## Major sperm protein (vpr-1), Caenorhabditis elegans

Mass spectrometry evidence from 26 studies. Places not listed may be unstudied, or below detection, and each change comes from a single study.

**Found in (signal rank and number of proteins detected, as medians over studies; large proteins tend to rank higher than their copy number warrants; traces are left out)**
* whole body; no. 780 of 5100 (5 studies, 590 to 1100)
* whole organism; no. 760 of 4100 (6 studies, 670 to 1100)
* larva; no. 780 of 3300 (1 study)
* intestine; no. 630 of 2100 (1 study)
* dauer larva; no. 780 of 3100 (1 study)
* whole worm; no. 650 of 1400 (1 study)
* young adult; no. 1300 of 5200 (2 studies, 1000 to 1500)
* adult worm; no. 800 of 2100 (1 study)
* L4 larva; no. 760 of 1700 (1 study)
* whole animal; no. 1300 of 4700 (4 studies, 1000 to 1500)
* gonad; no. 960 of 2500 (1 study)
* embryo; no. 1000 of 1900 (1 study)

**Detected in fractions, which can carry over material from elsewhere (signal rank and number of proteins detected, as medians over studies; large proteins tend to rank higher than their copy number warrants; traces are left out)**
* whole animal, polysomes; no. 250 of 2900 (1 study)
* whole-animal lysate, insoluble fraction; no. 500 of 2700 (1 study)
* whole animal, insoluble fraction; no. 1100 of 3900 (1 study)

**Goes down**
* soluble fraction of lysate from non-synchronized hsp-17 deletion Caenorhabditis elegans heated at 37 °C | added Sip1 vs no added chaperone | 1.5-fold (n=4)
* insoluble fraction of lysate from non-synchronized hsp-17 deletion Caenorhabditis elegans heated at 37 °C | added Sip1 vs no added chaperone | 2.2-fold (n=4)

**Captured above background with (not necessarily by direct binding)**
* anti-GFP pull-downs from adult Caenorhabditis elegans | ATG-18::GFP pull-down in wild-type vs N2 without GFP | quantified only in ATG-18 wild-type (n=3)

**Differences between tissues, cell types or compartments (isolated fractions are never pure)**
* Caenorhabditis elegans | gonad vs intestine, single-worm tissue | 2.6-fold lower (n=6)
* Caenorhabditis elegans | gonad vs intestine, tissue pooled from five worms | 4-fold lower (n=4)
* Caenorhabditis elegans | gonad vs intestine | 4.3-fold lower (n=3)